**Si:ch211-203l9.2 (tpd52), Danio rerio**

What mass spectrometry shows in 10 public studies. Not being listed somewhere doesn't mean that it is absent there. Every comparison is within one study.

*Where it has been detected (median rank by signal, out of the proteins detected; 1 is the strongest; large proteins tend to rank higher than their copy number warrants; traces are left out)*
* sperm [no. 210 of 4700 (1 study)]
* eye [no. 540 of 2700 (1 study)]
* testis [no. 490 of 1100 (1 study)]
* embryo [no. 1000 of 3800 (3 studies, 700 to 2300)]
* larval trunk [no. 1300 of 5700 (1 study)]
* larva [no. 2200 of 6000 (1 study)]
* atrium [no. 2100 of 5300 (1 study)]
* ventricle [no. 2200 of 5000 (1 study)]
* liver [no. 3000 of 5200 (1 study)]